Sas10 (Something about silencing protein 10), Drosophila melanogaster

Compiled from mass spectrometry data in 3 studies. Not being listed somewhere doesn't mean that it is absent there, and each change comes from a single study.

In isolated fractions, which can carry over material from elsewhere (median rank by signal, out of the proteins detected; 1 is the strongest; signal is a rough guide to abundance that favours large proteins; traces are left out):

- L2-4 cells, final pellet  rank 670 of 3300 (1 study)
- embryo, nucleus  rank 1100 of 3600 (1 study)

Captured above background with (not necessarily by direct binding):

- cytosolic V5-TurboID vs lacZ without TurboID [NeutrAvidin pull-downs of biotinylated proteins from fat body of non-ablated Drosophila melanogaster larvae, sampled at the 0 h time point]: quantified only in cytosolic V5-TurboID (n=3)